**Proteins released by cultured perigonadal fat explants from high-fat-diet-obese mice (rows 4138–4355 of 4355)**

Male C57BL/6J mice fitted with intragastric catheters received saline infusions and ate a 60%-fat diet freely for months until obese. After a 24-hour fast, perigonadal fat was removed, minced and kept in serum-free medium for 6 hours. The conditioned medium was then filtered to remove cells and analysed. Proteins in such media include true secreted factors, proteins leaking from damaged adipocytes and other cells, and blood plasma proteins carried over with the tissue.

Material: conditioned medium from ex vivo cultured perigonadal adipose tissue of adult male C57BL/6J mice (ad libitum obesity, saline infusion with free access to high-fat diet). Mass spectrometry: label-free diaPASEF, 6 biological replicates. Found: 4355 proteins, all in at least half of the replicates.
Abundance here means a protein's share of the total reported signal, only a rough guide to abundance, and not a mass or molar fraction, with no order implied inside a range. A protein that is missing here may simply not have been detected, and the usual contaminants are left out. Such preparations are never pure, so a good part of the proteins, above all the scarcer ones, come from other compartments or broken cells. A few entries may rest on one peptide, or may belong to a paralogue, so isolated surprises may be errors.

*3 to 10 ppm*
Abca9 ATP-binding cassette sub-family A member 9
Acss1 Acetyl-coenzyme A synthetase 2-like, mitochondrial
Adm Pro-adrenomedullin
Afap1 Actin filament-associated protein 1
Aktip AKT-interacting protein
Alox12 Polyunsaturated fatty acid lipoxygenase ALOX12
Alox15 Polyunsaturated fatty acid lipoxygenase ALOX15
Anapc4 Anaphase-promoting complex subunit 4
Ankmy2 Ankyrin repeat and MYND domain-containing protein 2
Anxa11 Annexin A11
Arfgef1 Brefeldin A-inhibited guanine nucleotide-exchange protein 1
Arhgap29 Rho GTPase-activating protein 29
Arhgap45 Rho GTPase-activating protein 45
Arhgef6 Rho guanine nucleotide exchange factor 6
Atg4a Cysteine protease ATG4A
Atp5mk ATP synthase F(0) complex subunit k, mitochondrial
Atxn3 Ataxin-3
Bag4 BAG family molecular chaperone regulator 4
Bcas3 BCAS3 microtubule associated cell migration factor
Becn1 Beclin-1
Bod1l Biorientation of chromosomes in cell division protein 1-like 1
Bub3 Mitotic checkpoint protein BUB3
C9orf72 Guanine nucleotide exchange factor C9orf72 homolog
Ccn1 CCN family member 1
Cd1d1/Cd1d2 Antigen-presenting glycoprotein CD1d1
Cdh2 Cadherin-2
Ces5a Carboxylesterase 5A
Chrac1 Chromatin accessibility complex protein 1
Ckap4 Cytoskeleton-associated protein 4
Clec14a C-type lectin domain family 14 member A
Csnk1a1 Casein kinase I isoform alpha
Cxcl13 C-X-C motif chemokine 13
Dcdc2 Doublecortin domain-containing protein 2
Ddx27 Probable ATP-dependent RNA helicase DDX27
Dhx32 Putative pre-mRNA-splicing factor ATP-dependent RNA helicase DHX32
Dnaja4 DnaJ homolog subfamily A member 4
Dnase2 Deoxyribonuclease-2-alpha
Elac2 Zinc phosphodiesterase ELAC protein 2
Enah Protein enabled homolog
Enpp4 Bis(5'-adenosyl)-triphosphatase enpp4
Eps8l2 Epidermal growth factor receptor kinase substrate 8-like protein 2
Erbin Erbin
Ero1a ERO1-like protein alpha
Farp1 FERM, ARHGEF and pleckstrin domain-containing protein 1
Folr1 Folate receptor alpha
Fxr2 RNA-binding protein FXR2
Gaa Lysosomal alpha-glucosidase
Glrx2 Glutaredoxin-2, mitochondrial
Glyr1 Cytokine-like nuclear factor N-PAC
Golm1 Golgi membrane protein 1
Gpatch11 G patch domain-containing protein 11
Grb10 Growth factor receptor-bound protein 10
Gsdma Gasdermin-A
Gtf2b Transcription initiation factor IIB
Heatr5a HEAT repeat-containing protein 5A
Heatr5b HEAT repeat-containing protein 5B
Hmcn2 Hemicentin-2
Hsd17b11 Estradiol 17-beta-dehydrogenase 11
Itgam Integrin alpha-M
Lage3 EKC/KEOPS complex subunit Lage3
Ldlrap1 Low density lipoprotein receptor adapter protein 1
Limd2 LIM domain-containing protein 2
Lman1 Protein ERGIC-53
Loxl2 Lysyl oxidase homolog 2
Luc7l3 Luc7-like protein 3
Lyar Cell growth-regulating nucleolar protein
Man2a2 Alpha-mannosidase 2x
Map2k3 Dual specificity mitogen-activated protein kinase kinase 3
Mcm3 DNA replication licensing factor MCM3
Mib1 E3 ubiquitin-protein ligase MIB1
Mios GATOR2 complex protein MIOS
Mmp9 Matrix metalloproteinase-9
Mocos Molybdenum cofactor sulfurase
Mrpl11 Large ribosomal subunit protein uL11m
Mycbp2 E3 ubiquitin-protein ligase MYCBP2
Ncbp1 Nuclear cap-binding protein subunit 1
Ndufa13 NADH dehydrogenase [ubiquinone] 1 alpha subcomplex subunit 13
Nexn Nexilin
Nrp2 Neuropilin-2
Nsdhl Sterol-4-alpha-carboxylate 3-dehydrogenase, decarboxylating
Ntaq1 Protein N-terminal glutamine amidohydrolase
Nub1 NEDD8 ultimate buster 1
Nufip2 FMR1-interacting protein NUFIP2
Oxld1 Oxidoreductase-like domain-containing protein 1
Pag1 Phosphoprotein associated with glycosphingolipid-enriched microdomains 1
Pank4 4'-phosphopantetheine phosphatase
Papola Poly(A) polymerase alpha
Parp4 Protein mono-ADP-ribosyltransferase PARP4
Pcif1 mRNA (2'-O-methyladenosine-N(6)-)-methyltransferase
Pds5a Sister chromatid cohesion protein PDS5 homolog A
Pear1 Platelet endothelial aggregation receptor 1
Pex39 Peroxisomal biogenesis factor 39
Pex5 Peroxisomal targeting signal 1 receptor
Phip PH-interacting protein
Pi4kb Phosphatidylinositol 4-kinase beta
Pik3cb Phosphatidylinositol 4,5-bisphosphate 3-kinase catalytic subunit beta isoform
Pik3r4 Phosphoinositide 3-kinase regulatory subunit 4
Pla2r1 Secretory phospholipase A2 receptor
Plcg2 1-phosphatidylinositol 4,5-bisphosphate phosphodiesterase gamma-2
Prepl Prolyl endopeptidase-like
Prpf31 U4/U6 small nuclear ribonucleoprotein Prp31
Prpf6 Pre-mRNA-processing factor 6
Pyurf Protein preY, mitochondrial
Rai14 Ankycorbin
Ralgapa2 Ral GTPase-activating protein subunit alpha-2
Rap2c Ras-related protein Rap-2c
Rbm22 Pre-mRNA-splicing factor RBM22
Rdh11 Retinol dehydrogenase 11
Reg3g Regenerating islet-derived protein 3-gamma
Rilpl1 RILP-like protein 1
Rin3 Ras and Rab interactor 3
Rnase9 Inactive ribonuclease-like protein 9
Rnaset2a/Rnaset2b Ribonuclease T2-A
Rnf2 E3 ubiquitin-protein ligase RING2
Rpa2 Replication protein A 32 kDa subunit
Sdf4 45 kDa calcium-binding protein
Sec14l1 SEC14-like protein 1
Sema3g Semaphorin-3G
Sf3a2 Splicing factor 3A subunit 2
Sike1 Suppressor of IKBKE 1
Sltm SAFB-like transcription modulator
Smad2 Mothers against decapentaplegic homolog 2
Smad4 Mothers against decapentaplegic homolog 4
Snap47 Synaptosomal-associated protein 47
Spink1 Serine protease inhibitor Kazal-type 1
Spint4 Kunitz-type protease inhibitor 4
Spryd7 SPRY domain-containing protein 7
Srp19 Signal recognition particle 19 kDa protein
Srpk1 SRSF protein kinase 1
Ssc5d Soluble scavenger receptor cysteine-rich domain-containing protein SSC5D
Steep1 STING ER exit protein
Stx18 Syntaxin-18
Stxbp5 Syntaxin-binding protein 5
Sulf2 Extracellular sulfatase Sulf-2
Svs5 Seminal vesicle secretory protein 5
Tars2 Threonine--tRNA ligase, mitochondrial
Tbc1d1 TBC1 domain family member 1
Tcp11l1 T-complex protein 11-like protein 1
Terf2ip Telomeric repeat-binding factor 2-interacting protein 1
Thoc2 THO complex subunit 2
Timm10b Mitochondrial import inner membrane translocase subunit Tim10 B
Tlnrd1 Talin rod domain-containing protein 1
Tmem119 Transmembrane protein 119
Tmem120b Transmembrane protein 120B
Tnfaip8 Tumor necrosis factor alpha-induced protein 8
Top3b DNA topoisomerase 3-beta-1
Trappc13 Trafficking protein particle complex subunit 13
Trem2 Triggering receptor expressed on myeloid cells 2
Trim25 E3 ubiquitin/ISG15 ligase TRIM25
Trim56 E3 ubiquitin-protein ligase TRIM56
Trim65 E3 ubiquitin-protein ligase TRIM65
Trir Telomerase RNA component interacting RNase
Trmt61a tRNA (adenine(58)-N(1))-methyltransferase catalytic subunit TRMT61A
Tsc22d4 TSC22 domain family protein 4
U2surp U2 snRNP-associated SURP motif-containing protein
Ubtf Nucleolar transcription factor 1
Upf2 Regulator of nonsense transcripts 2
Uqcrc2 Cytochrome b-c1 complex subunit 2, mitochondrial
Vcpkmt Protein N-lysine methyltransferase METTL21D
Vps37a Vacuolar protein sorting-associated protein 37A
Vps41 Vacuolar protein sorting-associated protein 41 homolog
Vstm4 V-set and transmembrane domain-containing protein 4
Wfdc21 Protein Wfdc21
Xiap E3 ubiquitin-protein ligase XIAP
Ypel5 Protein yippee-like 5
Yy1 Transcriptional repressor protein YY1
Zfyve19 Abscission/NoCut checkpoint regulator
Zfyve21 Zinc finger FYVE domain-containing protein 21
Znf830 Zinc finger protein 830
Zw10 Centromere/kinetochore protein zw10 homolog

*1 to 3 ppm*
Acad8 Isobutyryl-CoA dehydrogenase, mitochondrial
B3glct Beta-1,3-glucosyltransferase
Cdo1 Cysteine dioxygenase type 1
Chmp1a Charged multivesicular body protein 1a
Colec11 Collectin-11
Dbndd2 Dysbindin domain-containing protein 2
Dnaja3 DnaJ homolog subfamily A member 3, mitochondrial
Ergic1 Endoplasmic reticulum-Golgi intermediate compartment protein 1
Gucy1a1 Guanylate cyclase soluble subunit alpha-1
Hamp Hepcidin
Hpf1 Histone PARylation factor 1
Ipo11 Importin-11
Irs1 Insulin receptor substrate 1
Lgals4 Galectin-4
Mapk8 Mitogen-activated protein kinase 8
Micos13 MICOS complex subunit MIC13
Nadk2 NAD kinase 2, mitochondrial
Ndufb5 NADH dehydrogenase [ubiquinone] 1 beta subcomplex subunit 5, mitochondrial
Ormdl3 ORM1-like protein 3
P4ha1 Prolyl 4-hydroxylase subunit alpha-1
Pomp Proteasome maturation protein
Pycr2 Pyrroline-5-carboxylate reductase 2
Rai1/Tcf20 Retinoic acid-induced protein 1
Ramac RNA guanine-N7 methyltransferase activating subunit
Rbm15 RNA-binding protein 15
Rgmb Repulsive guidance molecule B
Rnase10 Inactive ribonuclease-like protein 10
Rnf31 E3 ubiquitin-protein ligase RNF31
Rpn2 Dolichyl-diphosphooligosaccharide--protein glycosyltransferase subunit 2
Rprd1a Regulation of nuclear pre-mRNA domain-containing protein 1A
Scyl3 Protein-associating with the carboxyl-terminal domain of ezrin
Sema6a Semaphorin-6A
Slc25a35 Solute carrier family 25 member 35
Svs6 Seminal vesicle secretory protein 6
Tbck TBC domain-containing protein kinase-like protein
Tceal3 Transcription elongation factor A protein-like 3
Tep1 Telomerase protein component 1
Tex2 Testis-expressed protein 2
Tmem167a Protein kish-A
Tssc4 U5 small nuclear ribonucleoprotein TSSC4
Uaca Uveal autoantigen with coiled-coil domains and ankyrin repeats
Vps13a Intermembrane lipid transfer protein VPS13A
Zmat2 Zinc finger matrin-type protein 2
Znf787 Zinc finger protein 787

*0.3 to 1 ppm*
Acbd7 Acyl-CoA-binding domain-containing protein 7
Fen1 Flap endonuclease 1
Filip1l Filamin A-interacting protein 1-like
Ints3 Integrator complex subunit 3